Oryza sativa OJ1754_E06.1 (Cinnamoyl-CoA reductase)

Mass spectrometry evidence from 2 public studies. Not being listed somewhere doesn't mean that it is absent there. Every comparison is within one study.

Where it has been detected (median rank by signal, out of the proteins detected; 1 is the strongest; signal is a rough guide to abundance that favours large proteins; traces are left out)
* seed; #1100 of 6000 (1 study)
* leaf; #4900 of 9100 (2 studies, 3100 to 6700)

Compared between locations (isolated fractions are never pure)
* seed vs leaf — Oryza sativa — 3.9x higher (n=3)